Rev1 – DNA repair protein REV1, Mus musculus

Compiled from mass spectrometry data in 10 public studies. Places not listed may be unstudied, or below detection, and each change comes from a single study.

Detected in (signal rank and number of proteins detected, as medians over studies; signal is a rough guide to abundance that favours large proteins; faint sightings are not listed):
  tendon  #320 of 2300 (1 study)
  somites  #3900 of 7500 (1 study)
  posterior presomitic mesoderm  #4100 of 7400 (1 study)
  anterior presomitic mesoderm  #4200 of 7500 (1 study)
  embryonic stem cells  #5000 of 7200 (1 study)
  hepatoma cells  #5900 of 8600 (1 study)

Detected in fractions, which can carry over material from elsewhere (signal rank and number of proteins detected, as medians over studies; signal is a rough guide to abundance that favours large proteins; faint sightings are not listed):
  hippocampus, soluble fraction  #220 of 1500 (1 study)
  embryonic stem cells, chromatin  #1800 of 7900 (1 study)

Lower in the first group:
  4 weeks vs 1 week of age — spleen of C57BL/6J mice — quantified only in 1 week (n=10)

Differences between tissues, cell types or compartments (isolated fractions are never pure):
  GFP-positive interneurons vs GFP-negative cells, both sham — Mus musculus — 11x higher (n=6)

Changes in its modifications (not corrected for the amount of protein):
  S291 phosphorylation (Q920Q2): HBSS starvation (1 h) vs fed DMEM, in ULK1-re-expressing cells — ULK1/ULK2 double knockout mouse embryonic fibroblasts — 2x lower (n=5)
  S299 phosphorylation (Q920Q2): Ybx1 shRNA knockdown vs non-targeting shRNA — mouse Ba/F3 pro-B cells expressing JAK2 V617F — 1.5x lower (n=4)